# Calcium-binding protein CML19 (CML19), Arabidopsis thaliana

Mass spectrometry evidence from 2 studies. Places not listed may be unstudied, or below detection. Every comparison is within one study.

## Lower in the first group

  whole seedlings of Arabidopsis thaliana Col-0 grown 3 days in the dark | 72 h white light vs 0 h (etiolated) | 3.5× (n=3)
  whole seedlings of Arabidopsis thaliana Col-0 grown 3 days in the dark | 96 h white light vs 0 h (etiolated) | 4.9× (n=3)
  8-day-old dark-grown seedlings of Arabidopsis thaliana | lon1-1 mutant vs wild type Col-0 | 2.4× (n=3)